Streptomyces coelicolor Putative transcriptional factor regulator (SCO4232)

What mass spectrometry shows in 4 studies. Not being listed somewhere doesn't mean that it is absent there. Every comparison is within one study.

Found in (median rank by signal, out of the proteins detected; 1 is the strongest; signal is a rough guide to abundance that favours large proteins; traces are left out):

- cultured cells	no. 870 of 1800 (4 studies, 170 to 940)

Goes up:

- M1152 vs M145 at 33 h after inoculation [mycelium of Streptomyces coelicolor M1152 from batch fermentations vs mycelium of Streptomyces coelicolor M145 from batch fermentations]: 1.8x (n=3)

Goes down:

- 65 h vs 33 h after inoculation (after vs before phosphate depletion) [mycelium of Streptomyces coelicolor M1152 from batch fermentations]: 2.1x (n=3)